Somatomedin-B and thrombospondin type-1 domain-containing protein (Sbspon) in Mus musculus

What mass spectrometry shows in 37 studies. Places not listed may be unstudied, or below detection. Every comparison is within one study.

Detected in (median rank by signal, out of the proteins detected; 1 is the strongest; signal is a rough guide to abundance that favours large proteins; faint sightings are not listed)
peripheral nerve | rank 88 of 2900 (1 study)
sciatic nerve | rank 270 of 5500 (6 studies, 110 to 690)
dorsal root ganglion | rank 470 of 8800 (2 studies, 380 to 560)
middle cerebral artery | rank 450 of 1100 (1 study)
cornea (Mus musculus with Homo sapiens) | rank 420 of 830 (1 study)
glomerulus | rank 1400 of 7400 (2 studies, 1200 to 1500)
cornea | rank 570 of 880 (1 study)
kidney glomerulus | rank 1900 of 8800 (1 study)
thoracic aorta | rank 2000 of 7900 (1 study)
tendon | rank 1100 of 2300 (1 study)
stomach | rank 2800 of 8000 (2 studies, 2800 to 2900)
retina | rank 3000 of 5300 (2 studies, 1900 to 4100)
epididymal white adipose tissue | rank 2900 of 4400 (1 study)
colon (Mus musculus with Citrobacter rodentium) | rank 3100 of 4700 (1 study)
brain endothelial cells | rank 3400 of 5500 (1 study)
brown adipose tissue | rank 3300 of 5400 (2 studies, 2900 to 3700)
glomeruli | rank 4500 of 9700 (1 study)
colon | rank 4000 of 7500 (3 studies, 1600 to 5100)
lung | rank 4500 of 9100 (3 studies, 2000 to 6200)
neural retina | rank 4000 of 6200 (2 studies, 3600 to 4500)
jejunum | rank 4800 of 7600 (2 studies, 3200 to 6500)

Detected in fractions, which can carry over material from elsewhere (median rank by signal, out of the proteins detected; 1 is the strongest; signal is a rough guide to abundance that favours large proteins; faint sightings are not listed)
prostate dorsolateral lobe, extracellular matrix | rank 210 of 1200 (1 study)

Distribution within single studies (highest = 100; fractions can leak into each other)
sciatic nerve 100, dorsal root ganglion 42, dorsal spinal cord 2, paw skin 2

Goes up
sepsis-associated acute kidney injury vs sepsis without kidney injury, both 24 h after LPS — kidney of adult male C57BL/6 mice — 2.6× (n=6)
cligosiban vs vehicle gel, both with imiquimod — back skin of adult mice — 1.6× (n=6)

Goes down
Hpb infection (day 14) vs naive, in control mice — duodenum of adult MCPT5WT x ST2f/f littermate control mice — 2.2× (n=4)
Hpb infection (day 14) vs naive, in mast cell ST2 cKO mice — duodenum of adult MCPT5Cre x ST2f/f mast cell ST2 conditional knockout mice — 2.8× (n=4)

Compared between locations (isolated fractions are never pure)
dorsal spinal cord vs dorsal root ganglia — Mus musculus — 20× lower (n=6)
kidney vs liver, ZT4 — Mus musculus nuclear extract — quantified only in Kidney ZT4 (n=3)